== APOC3 Apolipoprotein C-III in Homo sapiens [P02656] ==

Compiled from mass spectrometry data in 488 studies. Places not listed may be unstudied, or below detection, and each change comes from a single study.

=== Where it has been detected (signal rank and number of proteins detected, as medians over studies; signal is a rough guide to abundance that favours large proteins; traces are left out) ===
- aortic valve; #43 of 3800 (1 study)
- intestine; #35 of 2200 (1 study)
- mural thrombus; #55 of 1700 (1 study)
- CD34+ bone marrow cells; #85 of 4100 (1 study)
- blood plasma (Homo sapiens with Severe acute respiratory syndrome coronavirus 2); #23 of 290 (1 study)
- duodenum; #55 of 1500 (1 study)
- jejunal mucosa; #120 of 6400 (1 study)
- gingival crevicular fluid (Homo sapiens with microbial community); #75 of 2500 (1 study)
- hepatocyte spheroids; #100 of 3200 (3 studies, 96 to 110)
- naive T cells; #140 of 5400 (1 study)
- blood plasma; #34 of 320 (79 studies, middle half 24 to 60)
- blood serum; #37 of 310 (38 studies, middle half 26 to 52)
- intermediate monocytes; #140 of 4100 (1 study)
- surgical drain fluid; #95 of 1700 (1 study)
- IVF culture medium; #24 of 88 (1 study)
- follicular fluid; #76 of 590 (2 studies, 43 to 110)
- femoral artery; #210 of 3600 (1 study)
- platelet-rich fibrin; #47 of 180 (1 study)
- leukocytes; #130 of 880 (1 study)
- synovial fluid; #91 of 310 (3 studies, 20 to 160)
- subcutaneous adipose tissue; #300 of 3100 (4 studies, 71 to 400)
- kidney perfusate; #96 of 310 (1 study)
- cord blood plasma; #67 of 150 (1 study)
- gingiva; #220 of 1400 (1 study)
- cerebrospinal fluid; #170 of 750 (29 studies, middle half 120 to 260)
- mitral valve; #340 of 3000 (1 study)
- drain fluid; #240 of 1500 (1 study)
- seminal vesicle; #270 of 1800 (1 study)
- ileum; #400 of 3500 (1 study)
- intervertebral disc; #260 of 1400 (1 study)
- exhaled breath condensate; #120 of 270 (1 study)
- carotid artery; #330 of 2200 (1 study)
- sonicate fluid; #330 of 1900 (2 studies, 170 to 480)
- dermal interstitial fluid; #280 of 1300 (1 study)
- urinary bladder; #530 of 4600 (1 study)
- exhaled breath condensate (Homo sapiens with Mycobacterium tuberculosis); #120 of 240 (1 study)
- bile duct; #410 of 2800 (2 studies, 400 to 430)
- thyroid; #360 of 1900 (3 studies, 220 to 580)
- placenta; #390 of 2000 (2 studies, 310 to 480)
- urine; #410 of 2000 (5 studies, 220 to 730)
- visceral adipose tissue; #440 of 2300 (3 studies, 420 to 540)
- liver spheroids; #560 of 3700 (2 studies, 430 to 700)
- HepaRG cells; #450 of 2100 (2 studies, 420 to 470)
- lung; #580 of 3400 (9 studies, middle half 440 to 1800)
- appendix; #450 of 2000 (1 study)
- carotid atherosclerotic plaque; #550 of 3000 (2 studies, 550 to 560)
- lymph node; #450 of 2000 (1 study)
- vitreous humor; #250 of 600 (4 studies, 160 to 310)
- liver; #710 of 4700 (17 studies, middle half 450 to 930)
- dental pulp; #310 of 870 (1 study)
- right atrial appendage; #660 of 3900 (1 study)
- head and neck squamous cell carcinoma tumor; #1000 of 9200 (1 study)
- colon submucosa/wall; #600 of 3000 (1 study)
- skeletal muscle interstitial fluid; #220 of 380 (1 study)
- placental villi; #640 of 3200 (1 study)
- kidney tubulointerstitium; #930 of 6800 (1 study)
- aqueous humor; #330 of 780 (5 studies, 210 to 500)
- infrarenal aorta; #560 of 2300 (1 study)
- blood; #360 of 950 (3 studies, 66 to 450)
- anus; #600 of 2600 (1 study)
- type 1 skeletal muscle fibers; #530 of 1900 (1 study)
- cardiac organoids; #780 of 3900 (1 study)
- coronary artery; #370 of 880 (1 study)
- glioblastoma tumor; #720 of 3100 (1 study)
- left atrium; #930 of 5300 (1 study)
- red blood cells; #400 of 930 (1 study)
- bronchoalveolar lavage fluid; #500 of 1400 (4 studies, 82 to 1000)
- prostate; #700 of 2500 (1 study)
- CD4+CCR6+ T cells; #1000 of 5000 (1 study)
- liver metastasis; #1200 of 7000 (1 study)
- memory T cells; #1100 of 5500 (1 study)
- jejunal enterocytes; #1200 of 6200 (1 study)
- outer annulus fibrosus; #580 of 1500 (1 study)
- high-grade glioma; #1000 of 4600 (1 study)
- thrombus; #720 of 2300 (1 study)
- amnion; #700 of 2100 (1 study)
- glomeruli; #940 of 3800 (2 studies, 840 to 1000)
- small intestine epithelium; #450 of 890 (1 study)
- breast; #720 of 2300 (6 studies, 280 to 2200)
- hepatocytes; #910 of 3500 (7 studies, 470 to 1600)
- skull; #1100 of 5100 (1 study)
- skin; #820 of 2700 (6 studies, 300 to 1400)
- myocardium; #1200 of 6000 (1 study)
- amniotic fluid cells; #750 of 2200 (2 studies, 750 to 760)
- blood neutrophils; #850 of 2800 (3 studies, 370 to 1800)
- bile; #740 of 2000 (2 studies, 630 to 860)
- muscle-tendon tissue; #910 of 3000 (1 study)
- placental villi (Homo sapiens with Zika virus); #950 of 3200 (1 study)
- skeletal muscle; #930 of 2800 (8 studies, middle half 780 to 1200)
- right atrium; #1300 of 5200 (2 studies, 990 to 1600)
- pancreatic tumor; #1300 of 5100 (4 studies, 700 to 2200)
- heart; #1000 of 3200 (4 studies, 1000 to 2600)
- trigeminal ganglion; #890 of 2300 (1 study)
- hepatic stellate cells; #1500 of 6400 (1 study)
- nasal secretions; #710 of 1400 (1 study)
- adrenal gland; #1600 of 6900 (2 studies, 570 to 2600)
- tear fluid; #1000 of 2700 (6 studies, 230 to 2000)
- mammary gland; #600 of 950 (1 study)
- colon; #1300 of 4400 (5 studies, 890 to 2900)
- medulloblastoma; #1700 of 7700 (2 studies, 1400 to 2000)
- tonsil; #1200 of 3600 (2 studies, 180 to 2200)
- mobilized peripheral blood CD34+ cells; #1800 of 8300 (1 study)
- type 2 skeletal muscle fibers; #890 of 1900 (1 study)
- left ventricle; #1400 of 4700 (4 studies, 830 to 2300)
- ovary; #1300 of 3600 (2 studies, 320 to 2200)
- intervertebral disc (Homo sapiens with Mycobacterium tuberculosis); #780 of 1400 (1 study)
- kidney; #1100 of 2700 (6 studies, 720 to 2900)
- primary hepatocytes; #1500 of 4900 (3 studies, 190 to 3800)
- thyroid gland; #1400 of 4100 (2 studies, 1300 to 1500)
- kidney tubules; #1500 of 5000 (1 study)
- interventricular septum; #1600 of 5400 (1 study)
- medulloblastoma tumor; #2100 of 8300 (1 study)
- left ventricle myocardium; #950 of 1700 (2 studies, 380 to 1500)
- soleus muscle; #1800 of 5800 (1 study)
- colorectal tumor; #1700 of 5100 (4 studies, 940 to 2200)
- breast tumor; #1500 of 3900 (4 studies, 720 to 2800)
- lymph node perfusate; #930 of 1500 (1 study)
- lung tumor; #1700 of 4700 (3 studies, 1200 to 3000)
- right ventricle myocardium; #1300 of 2600 (1 study)
- paraganglioma; #1500 of 3500 (1 study)
- colon mucosa; #1600 of 3700 (4 studies, 1500 to 2000)
- bone marrow plasma cells; #1800 of 4400 (2 studies, 840 to 2700)
- AML blasts; #1900 of 5000 (1 study)
- craniopharyngioma; #1600 of 3600 (1 study)
- glioblastoma; #1300 of 2300 (3 studies, 350 to 1700)
- ovarian tumor; #2400 of 7300 (3 studies, 860 to 2700)
- fibroblastic foci; #1500 of 2700 (1 study)
- platelets; #1700 of 3500 (3 studies, 1600 to 2700)
- esophagus; #2200 of 5800 (3 studies, 580 to 3700)
- infected red blood cells (Plasmodium falciparum with Homo sapiens); #1300 of 1900 (1 study)
- nasal mucosa; #1800 of 4000 (1 study)
- epithelium overlying fibroblastic foci; #1500 of 2500 (1 study)
- left atrial appendage; #1400 of 2200 (1 study)
- peripheral blood AML blasts; #2300 of 5500 (1 study)
- peripheral blood leukemia cells; #2400 of 5500 (1 study)
- pancreas; #2600 of 6400 (2 studies, 1000 to 4300)
- blood platelets; #2000 of 3700 (2 studies, 1200 to 2900)
- heart left ventricle; #2500 of 5500 (3 studies, 1300 to 3400)
- melanoma; #2700 of 6100 (2 studies, 1600 to 3800)
- peripheral blood mononuclear cells; #2800 of 6300 (3 studies, 340 to 2900)
- esophageal epithelium; #1700 of 2500 (1 study)
- meninges; #2000 of 3100 (1 study)
- Burkitt lymphoma tumor; #2500 of 4900 (1 study)
- leukemic stem/progenitor cells; #3300 of 7800 (1 study)
- kidney cortex; #2100 of 3100 (1 study)
- oral squamous cell carcinoma; #2600 of 4600 (1 study)
- rectal cancer; #2500 of 4000 (1 study)
- thoracic aorta; #3200 of 6800 (1 study)
- colorectal adenoma; #2800 of 5200 (2 studies, 2400 to 3300)
- ovarian carcinoma; #2700 of 4400 (1 study)
- pleura; #3000 of 5500 (1 study)
- pancreatic stroma; #3000 of 5300 (1 study)
- cerebral cortex; #3100 of 5600 (1 study)
- vertebra; #3200 of 5700 (1 study)
- synovial membrane; #3600 of 7000 (1 study)
- skull bone marrow; #3000 of 4300 (1 study)
- brain; #3600 of 5700 (2 studies, 2800 to 4300)
- metastatic pancreatic ductal adenocarcinoma tumor; #4000 of 7000 (1 study)
- white matter; #4300 of 6900 (1 study)
- skin tumor; #4500 of 6500 (1 study)

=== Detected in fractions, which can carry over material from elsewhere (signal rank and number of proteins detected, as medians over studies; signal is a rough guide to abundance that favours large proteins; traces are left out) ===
- primary hepatocytes, culture medium; #10 of 870 (1 study)
- blood plasma, perchloric acid-soluble fraction; #21 of 660 (1 study)
- blood plasma, HDL; #14 of 200 (1 study)
- blood serum, IgA1 immune complex fraction; #8 of 45 (1 study)
- wound fluid, peptide fraction (<30 kDa filtrate); #40 of 840 (1 study)
- blood plasma, extracellular vesicles; #38 of 690 (16 studies, middle half 16 to 59)
- cerebrospinal fluid, bead-enriched fraction; #46 of 880 (1 study)
- blood plasma, low molecular weight peptides; #8 of 26 (1 study)
- ascites, extracellular vesicles; #73 of 1600 (2 studies, 58 to 88)
- blood plasma, depleted of abundant proteins; #40 of 480 (40 studies, middle half 17 to 66)
- platelet-rich fibrin bioink secretome, secretome; #23 of 130 (1 study)
- blood serum, pH 7 detergent phase fraction; #32 of 170 (1 study)
- cerebral cortex, microvessels; #200 of 6100 (1 study)
- blood serum, pH 7 aqueous phase fraction; #36 of 170 (1 study)
- blood serum, depleted of abundant proteins; #58 of 430 (18 studies, middle half 18 to 88)
- ascites, soluble fraction; #61 of 380 (1 study)
- blood plasma, extracellular vesicles (Homo sapiens with Leishmania infantum); #60 of 300 (1 study)
- hemodialysis filter membrane eluate, eluate; #120 of 1000 (1 study)
- blood plasma, depleted of abundant proteins (Homo sapiens with Salmonella enterica); #75 of 350 (1 study)
- blood plasma, bead-enriched proteins; #63 of 240 (1 study)
- fibroblasts, culture medium; #81 of 400 (1 study)
- ascites, depleted of abundant proteins; #86 of 420 (1 study)
- urine, extracellular vesicles; #220 of 2200 (4 studies, 140 to 340)
- liver, microsomes; #350 of 3800 (1 study)
- adipocytes, extracellular vesicles; #280 of 920 (1 study)
- cerebrospinal fluid, extracellular vesicles; #340 of 1300 (1 study)
- liver, RIPA-soluble fraction; #490 of 2200 (1 study)
- breast adipose tissue, extracellular vesicles; #640 of 2300 (1 study)
- liver, low-speed pellet; #920 of 3600 (1 study)
- hippocampus, lysis buffer extract; #1300 of 4300 (1 study)

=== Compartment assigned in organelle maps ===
- mitochondrial membrane (UniProt gives secreted); MCF7 cells
- nucleus, including nucleolus (UniProt gives secreted); U251 cells

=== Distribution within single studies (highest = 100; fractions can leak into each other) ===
- stratum corneum 100, subcutis 74, dermis 54, epidermis 7
- skull 100, vertebra 39, pelvis 27
- white adipose tissue 100, stromal vascular fraction 67, adipocytes 12
- fractions of blood plasma: extracellular vesicles 100, whole 47, depleted of abundant proteins 12

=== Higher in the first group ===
- term vs second trimester gestation [extracellular vesicles isolated from human amniotic fluid]: 3.3x (n=6)
- MIS-C fully recovered vs MIS-C acute stage [blood plasma of children]: 2.4x (n=8)
- wild-type toxigenic S. Typhi infection at diagnosis vs baseline before infection [immunodepleted blood plasma of adult volunteers in a typhoid challenge study]: 2.6x (n=10)
- 0.1% blood spike-in vs no blood [cerebrospinal fluid from human donors]: 2.3x (n=4)
- subarachnoid hemorrhage vs control [cerebrospinal fluid from human patients]: 3.8x (n=4)
- aneurysm tissue without thrombus vs control aorta [infrarenal abdominal aorta tissue from human adults]: 3.9x (n=5)
- basal-out suspension culture vs Matrigel culture, both in differentiation medium for 6 days [human jejunal enteroids derived from adult stem cells]: 7.8x (n=4)
- apical-out suspension culture vs Matrigel culture, both in differentiation medium for 6 days [human jejunal enteroids derived from adult stem cells]: 20x (n=4)
- hepatocellular carcinoma vs intrahepatic cholangiocarcinoma on normal liver [fresh-frozen tumour tissue from patients with liver or bile duct cancers]: 5.6x (n=6)
- free fatty acids vs normal medium [3D primary human hepatocyte liver spheroids]: 1.4x (n=6)
- formalin-fixed paraffin-embedded vs fresh frozen preservation [WHO grade I meningioma tumour tissue from patients]: 1.9x (n=8)
- signet ring carcinoma cells vs non-cancerous epithelial cells [laser-microdissected cells from formalin-fixed prostate tissue of a patient with signet ring cell carcinoma]: 4.5x (n=3)
- HFrEF with right ventricular dysfunction vs non-failing donor hearts [right ventricular myocardium of human hearts]: 1.5x (n=10)
- 7 days after wounding vs 1 day after wounding [full-thickness skin biopsies from leg wounds of healthy older adults]: 1.7x (n=14)
- CKD stage 3 vs healthy controls [urine of adult people]: 27x (n=6)
- CKD stage 5 vs healthy controls [urine of adult people]: 250x (n=6)
- CKD stage 5 vs CKD stage 1 [urine of adult people]: 84x (n=9)
- pulmonary tuberculosis vs lung cancer [urine of adult people]: 2.6x (n=15)
- reconditioning with whole blood vs decellularized [tissue-engineered human veins]: 6.6x (n=15)

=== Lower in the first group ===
- adrenocortical tumour vs normal adrenal tissue [adrenal gland tissue from children]: 3.3x (n=32)
- 7 days storage vs immediate processing, citrate tube [large extracellular vesicles isolated from blood plasma of healthy adults]: 4.2x (n=3)
- pulmonary arterial hypertension vs healthy control [blood plasma from adult humans]: 1.6x (n=76)
- gastric carcinoma after surgery vs healthy controls [low molecular weight protein fraction of human serum]: 1.8x (n=13)
- COVID-19 patients vs healthy controls [high-abundance-protein-depleted serum from adult humans]: 1.5x (n=7)
- 3 months postpartum vs third trimester of pregnancy [serum from mothers in a mother-infant cohort]: 1.6x (n=22)
- triple-negative breast tumor vs matched adjacent non-tumor tissue [surgically resected breast tissue from patients with triple-negative breast cancer]: 5.6x (n=9)
- colorectal cancer tumor vs adjacent normal tissue [colon tissue from colorectal cancer patients]: 1.7x (n=45)
- colorectal adenocarcinoma vs matched benign colonic mucosa [colorectal adenocarcinoma tissue of colorectal cancer patients vs colonic mucosa of colorectal cancer patients]: 1.6x (n=15)
- toxic epidermal necrolysis vs healthy skin [pan-cytokeratin-positive keratinocytes laser-microdissected from FFPE skin biopsies of people]: 1.7x (n=5)
- low-dose deoxynivalenol vs DMSO vehicle [differentiated human HepaRG hepatocyte-like cells]: 2.2x (n=4)
- middle-dose deoxynivalenol vs DMSO vehicle [differentiated human HepaRG hepatocyte-like cells]: 2x (n=4)
- serum-free substitute vs fetal bovine serum at seeding, 1 week culture [3D spheroids of primary human hepatocytes]: 2.2x (n=4)
- serum-free substitute vs fetal bovine serum at seeding, 2 weeks culture [3D spheroids of primary human hepatocytes]: 2x (n=4)
- serum-free substitute vs fetal bovine serum at seeding, 3 weeks culture [3D spheroids of primary human hepatocytes]: 1.6x (n=4)
- severe alcohol-related hepatitis vs healthy liver [RIPA-soluble protein fraction of human liver tissue]: 4.3x (n=11)
- severe alcohol-related hepatitis vs alcohol-related cirrhosis [RIPA-soluble protein fraction of human liver tissue]: 3.4x (n=12)
- lung tumor vs normal tumor-adjacent tissue [lung tissue of non-small cell lung cancer patients]: 2.5x (n=25)
- periprosthetic joint infection vs non-infectious arthroplasty failure [sonicate fluid from arthroplasty components removed at revision surgery from people]: 1.6x (n=24)

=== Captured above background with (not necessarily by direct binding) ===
- UV photo-crosslinked vs non-crosslinked [human serum proteins bound to AmBisome liposomes]: 4.2x (n=6, technical repeats)
- UV photo-crosslinked vs non-crosslinked [human serum proteins bound to EndoTAG-1 liposomes]: 13x (n=6, technical repeats)
- UV photo-crosslinked vs non-crosslinked [human serum proteins bound to Myocet liposomes]: 3.4x (n=6, technical repeats)

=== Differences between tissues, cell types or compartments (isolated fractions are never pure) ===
- primary adipocytes vs stromal vascular fraction [Homo sapiens]: 5.1x lower (n=7)
- extracellular vesicles vs neat plasma [Homo sapiens blood plasma]: 4.8x lower (n=2, technical repeats)
- IgA1 immune complex fraction vs monomeric IgA1 fraction [Homo sapiens blood serum]: 3.3x higher (n=11)
- dermal interstitial fluid vs blood plasma [Homo sapiens]: 5.3x lower (n=5)
- red blood cells vs dermal interstitial fluid [Homo sapiens]: 71x lower (n=5)
- skull vs pelvis [Homo sapiens]: 3.7x higher (n=15)
- skull vs vertebra [Homo sapiens]: 2.6x higher (n=15)
- subacromial bursa vs supraspinatus tendon [Homo sapiens]: 1.7x lower (n=7)
- synovial fluid vs blood plasma [Homo sapiens]: 1.9x lower (n=9)
- type 2 vs type 1 fibres, before training [Homo sapiens]: 2.1x lower (n=4)
- whole adipose tissue vs stromal vascular fraction [Homo sapiens]: 1.5x higher (n=7)

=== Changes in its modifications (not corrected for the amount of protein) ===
- K44 ubiquitylation (GlyGly on lysine) (P02656): atrial fibrillation vs sinus rhythm [left atrial appendage tissue of patients undergoing cardiac valve surgery]: 2.3x lower (n=3)